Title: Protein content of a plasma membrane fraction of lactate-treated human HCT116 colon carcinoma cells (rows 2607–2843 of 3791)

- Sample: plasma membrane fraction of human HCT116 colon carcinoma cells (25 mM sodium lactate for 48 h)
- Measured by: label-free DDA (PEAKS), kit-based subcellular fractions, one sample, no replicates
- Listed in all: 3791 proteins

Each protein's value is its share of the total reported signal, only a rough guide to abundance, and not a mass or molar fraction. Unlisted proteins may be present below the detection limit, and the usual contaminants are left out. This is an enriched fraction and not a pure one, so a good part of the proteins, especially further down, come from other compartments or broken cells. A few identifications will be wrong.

Succinyl-CoA:3-ketoacid coenzyme A transferase 1, mitochondrial (OXCT1) [P55809]: 9.7 ppm, usual location: mitochondrion; Adenosine 5'-monophosphoramidase HINT2 (HINT2) [Q9BX68]: 9.7 ppm, usual location: mitochondrion; SCY1-like protein 2 (SCYL2) [Q6P3W7]: 9.7 ppm, usual location: cytoplasmic vesicle and clathrin-coated vesicle; Protein PAXX (PAXX) [Q9BUH6]: 9.7 ppm, usual location: nucleus and chromosome; Ribosome quality control complex subunit NEMF (NEMF) [O60524]: 9.7 ppm, usual location: cytoplasm and cytosol; Target of rapamycin complex subunit LST8 (MLST8) [Q9BVC4]: 9.7 ppm, usual location: lysosome and cytoplasm; Prenylated Rab acceptor protein 1 (RABAC1) [Q9UI14]: 9.7 ppm, usual location: cell membrane and cytoplasm; Vacuolar protein sorting-associated protein 16 homolog (VPS16) [Q9H269]: 9.6 ppm, usual location: late endosome membrane and lysosome; TBC1 domain family member 15 (TBC1D15) [Q8TC07]: 9.6 ppm, usual location: cytoplasm; Palmitoyltransferase ZDHHC13 (ZDHHC13) [Q8IUH4]: 9.6 ppm, usual location: Golgi and cytoplasmic vesicle membrane; Tetraspanin-5 (TSPAN5) [P62079]: 9.6 ppm, usual location: cell membrane; Mitofusin-2 (MFN2) [O95140]: 9.6 ppm, usual location: mitochondrion; Nucleoporin Nup37 (NUP37) [Q8NFH4]: 9.6 ppm, usual location: chromosome and centromere; Exocyst complex component 1 (EXOC1) [Q9NV70]: 9.6 ppm, usual location: midbody and midbody ring; Lipid droplet-associated hydrolase (LDAH) [Q9H6V9]: 9.6 ppm, usual location: lipid droplet and endoplasmic reticulum.
CCR4-NOT transcription complex subunit 7 (CNOT7) [Q9UIV1]: 9.6 ppm, usual location: nucleus and cytoplasm; Proteasome adapter and scaffold protein ECM29 (ECPAS) [Q5VYK3]: 9.6 ppm, usual location: endoplasmic reticulum and endosome; Interferon-inducible double-stranded RNA-dependent protein kinase activator A (PRKRA) [O75569]: 9.5 ppm, usual location: cytoplasm and perinuclear region; Succinate--CoA ligase [GDP-forming] subunit beta, mitochondrial (SUCLG2) [Q96I99]: 9.5 ppm, usual location: mitochondrion; cAMP-dependent protein kinase catalytic subunit beta (PRKACB) [P22694]: 9.5 ppm, usual location: cytoplasm and cell membrane; UDP-N-acetylglucosamine--peptide N-acetylglucosaminyltransferase 110 kDa subunit (OGT) [O15294]: 9.5 ppm, usual location: nucleus and cytoplasm; Mitochondrial ornithine transporter 1 (SLC25A15) [Q9Y619]: 9.5 ppm, usual location: mitochondrion; cAMP-dependent protein kinase catalytic subunit alpha (PRKACA) [P17612]: 9.5 ppm, usual location: cytoplasm and cell membrane; Persulfide dioxygenase ETHE1, mitochondrial (ETHE1) [O95571]: 9.5 ppm, usual location: cytoplasm and nucleus; Copper-transporting ATPase 1 (ATP7A) [Q04656]: 9.5 ppm, usual location: Golgi and cell membrane; Transmembrane protein 222 (TMEM222) [Q9H0R3]: 9.5 ppm, usual location: membrane and cell projection; Mitochondrial-processing peptidase subunit alpha (PMPCA) [Q10713]: 9.5 ppm, usual location: mitochondrion; Cytochrome P450 4F11 (CYP4F11) [Q9HBI6]: 9.5 ppm, usual location: endoplasmic reticulum and microsome membrane; Histone-arginine methyltransferase CARM1 (CARM1) [Q86X55]: 9.4 ppm, usual location: nucleus and cytoplasm; Malonyl-CoA-acyl carrier protein transacylase, mitochondrial (MCAT) [Q8IVS2]: 9.4 ppm, usual location: mitochondrion.
1-acyl-sn-glycerol-3-phosphate acyltransferase epsilon (AGPAT5) [Q9NUQ2]: 9.4 ppm, usual location: endoplasmic reticulum and nucleus; Mitochondrial import inner membrane translocase subunit Tim17-A (TIMM17A) [Q99595]: 9.4 ppm, usual location: mitochondrion; Translation initiation factor IF-2, mitochondrial (MTIF2) [P46199]: 9.4 ppm, usual location: mitochondrion; Eukaryotic translation initiation factor 1A, X-chromosomal (EIF1AX) [P47813]: 9.4 ppm, usual location: cytoplasm; Eukaryotic translation initiation factor 1A, Y-chromosomal (EIF1AY) [O14602]: 9.4 ppm, usual location: cytoplasm; DCN1-like protein 1 (DCUN1D1) [Q96GG9]: 9.4 ppm, usual location: nucleus and cytoplasm; CCR4-NOT transcription complex subunit 9 (CNOT9) [Q92600]: 9.4 ppm, usual location: nucleus and cytoplasm; Metastasis-associated protein MTA2 (MTA2) [O94776]: 9.4 ppm, usual location: nucleus; U4/U6 small nuclear ribonucleoprotein Prp3 (PRPF3) [O43395]: 9.4 ppm, usual location: nucleus; Synaptosomal-associated protein 29 (SNAP29) [O95721]: 9.4 ppm, usual location: cytoplasm and Golgi; Asparagine synthetase [glutamine-hydrolyzing] (ASNS) [P08243]: 9.4 ppm; Transcription elongation factor A protein 1 (TCEA1) [P23193]: 9.4 ppm, usual location: nucleus; Inhibitor of nuclear factor kappa-B kinase-interacting protein (IKBIP) [Q70UQ0]: 9.3 ppm, usual location: endoplasmic reticulum; Unconventional myosin-Vc (MYO5C) [Q9NQX4]: 9.3 ppm; 14 kDa phosphohistidine phosphatase (PHPT1) [Q9NRX4]: 9.3 ppm, usual location: cytoplasm.
Dedicator of cytokinesis protein 1 (DOCK1) [Q14185]: 9.3 ppm, usual location: cytoplasm and membrane; Mitochondrial Rho GTPase 2 (RHOT2) [Q8IXI1]: 9.3 ppm, usual location: mitochondrion; Rho GTPase-activating protein 17 (ARHGAP17) [Q68EM7]: 9.3 ppm, usual location: membrane and cytoplasm; Nuclear cap-binding protein subunit 1 (NCBP1) [Q09161]: 9.3 ppm, usual location: nucleus and cytoplasm; Small integral membrane protein 20 (SMIM20) [Q8N5G0]: 9.2 ppm, usual location: mitochondrion and secreted; Zinc finger protein ubi-d4 (DPF2) [Q92785]: 9.2 ppm, usual location: nucleus and cytoplasm; Myotubularin-related protein 5 (SBF1) [O95248]: 9.2 ppm, usual location: cytoplasm and perinuclear region; SWI/SNF-related matrix-associated actin-dependent regulator of chromatin subfamily E member 1 (SMARCE1) [Q969G3]: 9.2 ppm, usual location: nucleus; Cleavage stimulation factor subunit 2 (CSTF2) [P33240]: 9.2 ppm, usual location: nucleus; Biliverdin reductase A (BLVRA) [P53004]: 9.2 ppm, usual location: cytoplasm and cytosol; Stromal interaction molecule 1 (STIM1) [Q13586]: 9.2 ppm, usual location: cell membrane and endoplasmic reticulum; 5'-AMP-activated protein kinase subunit gamma-1 (PRKAG1) [P54619]: 9.2 ppm; ORM1-like protein 3 (ORMDL3) [Q8N138]: 9.2 ppm, usual location: endoplasmic reticulum; SAP30-binding protein (SAP30BP) [Q9UHR5]: 9.2 ppm, usual location: nucleus; Nucleoporin p54 (NUP54) [Q7Z3B4]: 9.2 ppm, usual location: nucleus and nuclear pore complex.
Cytochrome b-c1 complex subunit 10 (UQCR11) [O14957]: 9.2 ppm, usual location: mitochondrion; Selenoprotein F (SELENOF) [O60613]: 9.2 ppm, usual location: endoplasmic reticulum; F-box-like/WD repeat-containing protein TBL1XR1 (TBL1XR1) [Q9BZK7]: 9.2 ppm, usual location: nucleus; Kinesin light chain 2 (KLC2) [Q9H0B6]: 9.1 ppm, usual location: cytoplasm and cytoskeleton; ARF GTPase-activating protein GIT1 (GIT1) [Q9Y2X7]: 9.1 ppm, usual location: cytoplasm and synapse; Allograft inflammatory factor 1-like (AIF1L) [Q9BQI0]: 9.1 ppm, usual location: cytoplasm and cytoskeleton; Serine/threonine-protein kinase 3 (STK3) [Q13188]: 9.1 ppm, usual location: cytoplasm and nucleus; WASH complex subunit 4 (WASHC4) [Q2M389]: 9.1 ppm, usual location: early endosome; EH domain-binding protein 1-like protein 1 (EHBP1L1) [Q8N3D4]: 9 ppm, usual location: endosome; E3 ubiquitin-protein ligase TRIM33 (TRIM33) [Q9UPN9]: 9 ppm, usual location: nucleus; Leucine-rich repeat and fibronectin type III domain-containing protein 1 (LRFN1) [Q9P244]: 9 ppm, usual location: membrane and synapse; ATPase WRNIP1 (WRNIP1) [Q96S55]: 9 ppm, usual location: nucleus and cytoplasm; Hyccin (HYCC1) [Q9BYI3]: 9 ppm, usual location: cytoplasm and cytosol; Exosome complex component RRP46 (EXOSC5) [Q9NQT4]: 8.9 ppm, usual location: nucleus and nucleolus; Metallothionein-2 (MT2A) [P02795]: 8.9 ppm.
SWI/SNF-related matrix-associated actin-dependent regulator of chromatin subfamily B member 1 (SMARCB1) [Q12824]: 8.9 ppm, usual location: nucleus; Rac GTPase-activating protein 1 (RACGAP1) [Q9H0H5]: 8.9 ppm, usual location: nucleus and cytoplasm; Cytosolic iron-sulfur assembly component 2B (CIAO2B) [Q9Y3D0]: 8.8 ppm, usual location: nucleus and cytoplasm; Putative endoplasmin-like protein (HSP90B2P) [Q58FF3]: 8.8 ppm; c-Myc-binding protein (MYCBP) [Q99417]: 8.8 ppm, usual location: cytoplasm and nucleus; Phosphoribosylformylglycinamidine synthase (PFAS) [O15067]: 8.8 ppm, usual location: cytoplasm; RelA-associated inhibitor (PPP1R13L) [Q8WUF5]: 8.8 ppm, usual location: cytoplasm and nucleus; Adhesion G protein-coupled receptor L1 (ADGRL1) [O94910]: 8.8 ppm, usual location: cell membrane and cell projection; 26S proteasome non-ATPase regulatory subunit 10 (PSMD10) [O75832]: 8.8 ppm, usual location: cytoplasm and nucleus; Sortilin (SORT1) [Q99523]: 8.8 ppm, usual location: Golgi and endosome membrane; UBX domain-containing protein 7 (UBXN7) [O94888]: 8.8 ppm, usual location: nucleus; Transmembrane and ubiquitin-like domain-containing protein 1 (TMUB1) [Q9BVT8]: 8.8 ppm, usual location: membrane and postsynaptic cell membrane; Ras-related protein Rab-2B (RAB2B) [Q8WUD1]: 8.8 ppm, usual location: cell membrane and endoplasmic reticulum; Chromobox protein homolog 1 (CBX1) [P83916]: 8.8 ppm, usual location: nucleus; Disco-interacting protein 2 homolog B (DIP2B) [Q9P265]: 8.8 ppm, usual location: cell projection and dendrite.
Coiled-coil-helix-coiled-coil-helix domain-containing protein 2 (CHCHD2) [Q9Y6H1]: 8.8 ppm, usual location: nucleus and mitochondrion; Long-chain fatty acid transport protein 4 (SLC27A4) [Q6P1M0]: 8.8 ppm, usual location: endoplasmic reticulum; Caveolae-associated protein 3 (CAVIN3) [Q969G5]: 8.7 ppm, usual location: cytoplasm and membrane; Protein phosphatase 1 regulatory subunit 7 (PPP1R7) [Q15435]: 8.7 ppm, usual location: nucleus; EF-hand calcium-binding domain-containing protein 14 (EFCAB14) [O75071]: 8.7 ppm; Serine/threonine-protein phosphatase 1 regulatory subunit 10 (PPP1R10) [Q96QC0]: 8.7 ppm, usual location: nucleus and chromosome; Nuclear pore complex protein Nup160 (NUP160) [Q12769]: 8.7 ppm, usual location: nucleus and nuclear pore complex; General transcription factor IIF subunit 2 (GTF2F2) [P13984]: 8.7 ppm, usual location: nucleus; Raftlin (RFTN1) [Q14699]: 8.7 ppm, usual location: cell membrane and cytoplasm; Tyrosine-protein kinase JAK1 (JAK1) [P23458]: 8.6 ppm, usual location: endomembrane system; Ly6/PLAUR domain-containing protein 3 (LYPD3) [O95274]: 8.6 ppm, usual location: cell membrane; Melanoma inhibitory activity protein 2 (MIA2) [Q96PC5]: 8.6 ppm, usual location: endoplasmic reticulum; Death domain-associated protein 6 (DAXX) [Q9UER7]: 8.6 ppm, usual location: cytoplasm and nucleus; Centrosomal protein of 131 kDa (CEP131) [Q9UPN4]: 8.6 ppm, usual location: cytoplasm and cytoskeleton; 17S U2 SnRNP complex component HTATSF1 (HTATSF1) [O43719]: 8.6 ppm, usual location: nucleus and chromosome.
Cytidine deaminase (CDA) [P32320]: 8.6 ppm; Negative elongation factor C/D (NELFCD) [Q8IXH7]: 8.5 ppm, usual location: nucleus; BAG family molecular chaperone regulator 5 (BAG5) [Q9UL15]: 8.5 ppm; Plasma membrane ascorbate-dependent reductase CYBRD1 (CYBRD1) [Q53TN4]: 8.5 ppm, usual location: cell membrane and apical cell membrane; Adhesion G-protein coupled receptor G1 (ADGRG1) [Q9Y653]: 8.5 ppm, usual location: cell membrane and secreted; DNA repair protein XRCC4 (XRCC4) [Q13426]: 8.5 ppm, usual location: nucleus and chromosome; Alpha/beta hydrolase domain-containing protein 17B (ABHD17B) [Q5VST6]: 8.5 ppm, usual location: cell membrane and recycling endosome membrane; Protein O-GlcNAcase (OGA) [O60502]: 8.5 ppm, usual location: nucleus and cytoplasm; Nucleolar protein 16 (NOP16) [Q9Y3C1]: 8.4 ppm, usual location: nucleus and nucleolus; Surfeit locus protein 1 (SURF1) [Q15526]: 8.4 ppm, usual location: mitochondrion; Serine/threonine-protein kinase D2 (PRKD2) [Q9BZL6]: 8.4 ppm, usual location: cytoplasm and cell membrane; Mitochondrial Rho GTPase 1 (RHOT1) [Q8IXI2]: 8.4 ppm, usual location: mitochondrion; Ubiquitin-conjugating enzyme E2 H (UBE2H) [P62256]: 8.4 ppm; Ankyrin-3 (ANK3) [Q12955]: 8.4 ppm, usual location: cytoplasm and cytoskeleton; General transcription factor 3C polypeptide 1 (GTF3C1) [Q12789]: 8.4 ppm, usual location: nucleus.
Serine--tRNA ligase, mitochondrial (SARS2) [Q9NP81]: 8.4 ppm, usual location: mitochondrion; Isocitrate dehydrogenase [NAD] subunit gamma, mitochondrial (IDH3G) [P51553]: 8.4 ppm, usual location: mitochondrion; Transmembrane protein 181 (TMEM181) [Q9P2C4]: 8.3 ppm, usual location: membrane; Spermatogenesis-associated serine-rich protein 2 (SPATS2) [Q86XZ4]: 8.3 ppm, usual location: cytoplasm; Mediator of RNA polymerase II transcription subunit 4 (MED4) [Q9NPJ6]: 8.3 ppm, usual location: nucleus; Importin subunit alpha-5 (KPNA1) [P52294]: 8.3 ppm, usual location: cytoplasm and nucleus; Bcl-2-like protein 12 (BCL2L12) [Q9HB09]: 8.3 ppm; Translation initiation factor eIF2B subunit delta (EIF2B4) [Q9UI10]: 8.3 ppm, usual location: cytoplasm and cytosol; ATPase family gene 2 protein homolog A (AFG2A) [Q8NB90]: 8.3 ppm, usual location: cytoplasm and mitochondrion; Receptor-type tyrosine-protein phosphatase epsilon (PTPRE) [P23469]: 8.3 ppm, usual location: cell membrane and cytoplasm; Condensin complex subunit 1 (NCAPD2) [Q15021]: 8.3 ppm, usual location: nucleus and cytoplasm; Soluble calcium-activated nucleotidase 1 (CANT1) [Q8WVQ1]: 8.2 ppm, usual location: endoplasmic reticulum and Golgi; Ribosome biogenesis protein BMS1 homolog (BMS1) [Q14692]: 8.2 ppm, usual location: nucleus and nucleolus; Major facilitator superfamily domain-containing protein 8 (MFSD8) [Q8NHS3]: 8.2 ppm, usual location: endosome membrane and lysosome; Proteasome assembly chaperone 1 (PSMG1) [O95456]: 8.2 ppm, usual location: cytoplasm and endoplasmic reticulum.
Secernin-1 (SCRN1) [Q12765]: 8.2 ppm, usual location: cytoplasm; Large ribosomal subunit protein mL52 (MRPL52) [Q86TS9]: 8.2 ppm, usual location: mitochondrion; Armadillo repeat-containing X-linked protein 3 (ARMCX3) [Q9UH62]: 8.1 ppm, usual location: mitochondrion and cytoplasm; Partner of Y14 and mago (PYM1) [Q9BRP8]: 8.1 ppm, usual location: cytoplasm and nucleus; Solute carrier family 23 member 2 (SLC23A2) [Q9UGH3]: 8.1 ppm, usual location: cell membrane; Striatin (STRN) [O43815]: 8.1 ppm, usual location: cytoplasm and membrane; Methylosome subunit pICln (CLNS1A) [P54105]: 8.1 ppm, usual location: cytoplasm and cytosol; Gasdermin-D (GSDMD) [P57764]: 8.1 ppm, usual location: cytoplasm and cytosol; Deoxyribonuclease-1-like 1 (DNASE1L1) [P49184]: 8.1 ppm, usual location: endoplasmic reticulum; Leukocyte elastase inhibitor (SERPINB1) [P30740]: 8.1 ppm, usual location: secreted and cytoplasm; Small ribosomal subunit protein bS6m (MRPS6) [P82932]: 8.1 ppm, usual location: mitochondrion; Creatine kinase M-type (CKM) [P06732]: 8 ppm, usual location: cytoplasm; GPI-anchor transamidase component PIGU (PIGU) [Q9H490]: 8 ppm, usual location: endoplasmic reticulum; Mitochondrial import inner membrane translocase subunit Tim13 (TIMM13) [Q9Y5L4]: 8 ppm, usual location: mitochondrion; Alpha-adducin (ADD1) [P35611]: 8 ppm, usual location: cytoplasm and cytoskeleton.
Vesicle transport protein USE1 (USE1) [Q9NZ43]: 8 ppm, usual location: endoplasmic reticulum; Transmembrane protein 50A (TMEM50A) [O95807]: 8 ppm, usual location: membrane; Contactin-1 (CNTN1) [Q12860]: 8 ppm, usual location: cell membrane; TBC1 domain family member 24 (TBC1D24) [Q9ULP9]: 8 ppm, usual location: cell membrane and cytoplasm; Exosome complex component RRP42 (EXOSC7) [Q15024]: 7.9 ppm, usual location: nucleus and nucleolus; Cytokine receptor-like factor 3 (CRLF3) [Q8IUI8]: 7.9 ppm, usual location: cytoplasm; Proteinase-activated receptor 1 (F2R) [P25116]: 7.9 ppm, usual location: cell membrane; Collagen alpha-1(VI) chain (COL6A1) [P12109]: 7.8 ppm, usual location: secreted and extracellular space; Signal recognition particle 19 kDa protein (SRP19) [P09132]: 7.8 ppm, usual location: cytoplasm and nucleus; Glycogen phosphorylase, brain form (PYGB) [P11216]: 7.8 ppm; Di-N-acetylchitobiase (CTBS) [Q01459]: 7.8 ppm, usual location: lysosome; NADH-ubiquinone oxidoreductase chain 1 (MT-ND1) [P03886]: 7.8 ppm, usual location: mitochondrion; Gamma-aminobutyric acid receptor-associated protein (GABARAP) [O95166]: 7.8 ppm, usual location: cytoplasmic vesicle and autophagosome membrane; Vacuolar protein-sorting-associated protein 25 (VPS25) [Q9BRG1]: 7.8 ppm, usual location: cytoplasm and endosome membrane; Ankyrin repeat domain-containing protein 22 (ANKRD22) [Q5VYY1]: 7.8 ppm.
Helicase-like transcription factor (HLTF) [Q14527]: 7.8 ppm, usual location: cytoplasm and nucleus; Vitamin K epoxide reductase complex subunit 1-like protein 1 (VKORC1L1) [Q8N0U8]: 7.8 ppm, usual location: endoplasmic reticulum; Protein SON (SON) [P18583]: 7.7 ppm, usual location: nucleus; Nucleolar protein 6 (NOL6) [Q9H6R4]: 7.7 ppm, usual location: nucleus and nucleolus; Large ribosomal subunit protein mL66 (MRPS18A) [Q9NVS2]: 7.7 ppm, usual location: mitochondrion; Rho-associated protein kinase 1 (ROCK1) [Q13464]: 7.7 ppm, usual location: cytoplasm and cytoskeleton; Insulin receptor substrate 1 (IRS1) [P35568]: 7.7 ppm, usual location: cytoplasm and nucleus; Very-long-chain (3R)-3-hydroxyacyl-CoA dehydratase 2 (HACD2) [Q6Y1H2]: 7.7 ppm, usual location: endoplasmic reticulum; 1-phosphatidylinositol 4,5-bisphosphate phosphodiesterase delta-4 (PLCD4) [Q9BRC7]: 7.7 ppm, usual location: membrane and nucleus; Ubiquitin-fold modifier 1 (UFM1) [P61960]: 7.7 ppm, usual location: nucleus and cytoplasm; Phosphatidylserine synthase 2 (PTDSS2) [Q9BVG9]: 7.7 ppm, usual location: endoplasmic reticulum; Ubiquinol-cytochrome c reductase complex assembly factor 1 (UQCC1) [Q9NVA1]: 7.7 ppm, usual location: mitochondrion and cytoplasmic vesicle; Protein BRICK1 (BRK1) [Q8WUW1]: 7.7 ppm, usual location: cytoplasm and cytoskeleton; Exocyst complex component 6B (EXOC6B) [Q9Y2D4]: 7.7 ppm; Dehydrogenase/reductase SDR family member 7B (DHRS7B) [Q6IAN0]: 7.6 ppm, usual location: endoplasmic reticulum.
ATP-binding cassette sub-family C member 3 (ABCC3) [O15438]: 7.6 ppm, usual location: basolateral cell membrane and basal cell membrane; Antigen peptide transporter 2 (TAP2) [Q03519]: 7.6 ppm, usual location: endoplasmic reticulum; Biogenesis of lysosome-related organelles complex 1 subunit 2 (BLOC1S2) [Q6QNY1]: 7.6 ppm, usual location: cytoplasm and cytoskeleton; Protein phosphatase 1 regulatory subunit 12C (PPP1R12C) [Q9BZL4]: 7.6 ppm, usual location: cytoplasm and cytoskeleton; Rab-like protein 3 (RABL3) [Q5HYI8]: 7.6 ppm; Transmembrane protein 11, mitochondrial (TMEM11) [P17152]: 7.5 ppm, usual location: mitochondrion; Chloride intracellular channel protein 3 (CLIC3) [O95833]: 7.5 ppm, usual location: nucleus and membrane; Receptor expression-enhancing protein 4 (REEP4) [Q9H6H4]: 7.5 ppm, usual location: endoplasmic reticulum; General transcription factor 3C polypeptide 4 (GTF3C4) [Q9UKN8]: 7.5 ppm, usual location: nucleus; Calcium release-activated calcium channel protein 1 (ORAI1) [Q96D31]: 7.5 ppm, usual location: cell membrane and basolateral cell membrane; Activin receptor type-1 (ACVR1) [Q04771]: 7.5 ppm, usual location: membrane; Probable bifunctional dTTP/UTP pyrophosphatase/methyltransferase protein (ASMTL) [O95671]: 7.5 ppm; Nucleolar protein 9 (NOP9) [Q86U38]: 7.5 ppm; Notchless protein homolog 1 (NLE1) [Q9NVX2]: 7.5 ppm, usual location: nucleus and nucleolus; Transcription and mRNA export factor ENY2 (ENY2) [Q9NPA8]: 7.5 ppm, usual location: nucleus and nucleoplasm.
Protein FAM83F (FAM83F) [Q8NEG4]: 7.5 ppm, usual location: cell membrane; Signal transducer and activator of transcription 1-alpha/beta (STAT1) [P42224]: 7.5 ppm, usual location: cytoplasm and nucleus; Zinc transporter ZIP4 (SLC39A4) [Q6P5W5]: 7.5 ppm, usual location: cell membrane and recycling endosome membrane; Polypeptide N-acetylgalactosaminyltransferase 1 (GALNT1) [Q10472]: 7.5 ppm, usual location: Golgi and secreted; Peptidyl-prolyl cis-trans isomerase-like 3 (PPIL3) [Q9H2H8]: 7.4 ppm; Serine/threonine-protein phosphatase 4 catalytic subunit (PPP4C) [P60510]: 7.4 ppm, usual location: cytoplasm and nucleus; Nucleoporin SEH1 (SEH1L) [Q96EE3]: 7.4 ppm, usual location: chromosome and centromere; COP9 signalosome complex subunit 5 (COPS5) [Q92905]: 7.4 ppm, usual location: cytoplasm and cytosol; Succinate dehydrogenase cytochrome b560 subunit, mitochondrial (SDHC) [Q99643]: 7.4 ppm, usual location: mitochondrion; Aprataxin (APTX) [Q7Z2E3]: 7.4 ppm, usual location: nucleus and nucleoplasm; ATP-dependent RNA helicase DDX55 (DDX55) [Q8NHQ9]: 7.4 ppm, usual location: nucleus and nucleoplasm; Transmembrane protein 132A (TMEM132A) [Q24JP5]: 7.4 ppm, usual location: Golgi and endoplasmic reticulum; NADH dehydrogenase [ubiquinone] 1 alpha subcomplex subunit 7 (NDUFA7) [O95182]: 7.4 ppm, usual location: mitochondrion; FAS-associated factor 1 (FAF1) [Q9UNN5]: 7.3 ppm, usual location: nucleus; SAFB-like transcription modulator (SLTM) [Q9NWH9]: 7.3 ppm, usual location: nucleus.
Vacuolar protein sorting-associated protein 37B (VPS37B) [Q9H9H4]: 7.3 ppm, usual location: late endosome membrane; Small ribosomal subunit protein uS15m (MRPS15) [P82914]: 7.3 ppm, usual location: mitochondrion; Embigin (EMB) [Q6PCB8]: 7.3 ppm, usual location: cell membrane and synapse; Sulfotransferase 1A4 (SULT1A4) [P0DMN0]: 7.3 ppm, usual location: cytoplasm; Transmembrane protein 115 (TMEM115) [Q12893]: 7.3 ppm, usual location: Golgi; Transmembrane protein 245 (TMEM245) [Q9H330]: 7.3 ppm, usual location: membrane; Ubiquitin carboxyl-terminal hydrolase 11 (USP11) [P51784]: 7.3 ppm, usual location: nucleus and cytoplasm; Procollagen-lysine,2-oxoglutarate 5-dioxygenase 2 (PLOD2) [O00469]: 7.3 ppm, usual location: rough endoplasmic reticulum membrane; Amidophosphoribosyltransferase (PPAT) [Q06203]: 7.2 ppm; Adaptin ear-binding coat-associated protein 2 (NECAP2) [Q9NVZ3]: 7.2 ppm, usual location: cytoplasmic vesicle and clathrin-coated vesicle membrane; Ubiquitin-conjugating enzyme E2 E3 (UBE2E3) [Q969T4]: 7.2 ppm, usual location: nucleus and cytoplasm; Kinase D-interacting substrate of 220 kDa (KIDINS220) [Q9ULH0]: 7.2 ppm, usual location: membrane and late endosome; Dynactin subunit 4 (DCTN4) [Q9UJW0]: 7.2 ppm, usual location: cytoplasm and cytoskeleton; Histidine--tRNA ligase, mitochondrial (HARS2) [P49590]: 7.2 ppm, usual location: mitochondrion; Putative HLA class I histocompatibility antigen, alpha chain H (HLA-H) [P01893]: 7.2 ppm, usual location: cell membrane.
Dual specificity mitogen-activated protein kinase kinase 3 (MAP2K3) [P46734]: 7.2 ppm; Actin-binding LIM protein 1 (ABLIM1) [O14639]: 7.1 ppm, usual location: cytoplasm and cytoskeleton; Cytosolic Fe-S cluster assembly factor NUBP1 (NUBP1) [P53384]: 7.1 ppm, usual location: cytoplasm and nucleus; Exosome RNA helicase MTR4 (MTREX) [P42285]: 7.1 ppm, usual location: nucleus and nucleoplasm; Kelch-like ECH-associated protein 1 (KEAP1) [Q14145]: 7 ppm, usual location: cytoplasm and nucleus; Tubulin-specific chaperone D (TBCD) [Q9BTW9]: 7 ppm, usual location: cell junction and tight junction; Epididymis-specific alpha-mannosidase (MAN2B2) [Q9Y2E5]: 7 ppm, usual location: secreted; Nuclear pore complex protein Nup205 (NUP205) [Q92621]: 7 ppm, usual location: nucleus and nuclear pore complex; Y+L amino acid transporter 2 (SLC7A6) [Q92536]: 7 ppm, usual location: cell membrane; COP9 signalosome complex subunit 2 (COPS2) [P61201]: 7 ppm, usual location: cytoplasm and nucleus; Protein KRI1 homolog (KRI1) [Q8N9T8]: 7 ppm; Stearoyl-CoA desaturase 5 (SCD5) [Q86SK9]: 6.9 ppm, usual location: endoplasmic reticulum.